# 1-Eicosanol

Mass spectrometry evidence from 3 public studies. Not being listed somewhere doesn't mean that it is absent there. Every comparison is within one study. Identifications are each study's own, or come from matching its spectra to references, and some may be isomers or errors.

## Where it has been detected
- mother bulb (Corydalis yanhusuo)  1 study
- son bulb (Corydalis yanhusuo)  1 study
- fruit (Eriobotrya japonica)  1 study
- fruit (Prunus armeniaca)  1 study

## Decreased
- maturity period vs expansion period, in mother bulbs of field-grown Corydalis yanhusuo: 2.8× (n=3)
- maturity period vs expansion period, in son bulbs of field-grown Corydalis yanhusuo: 2.4× (n=3)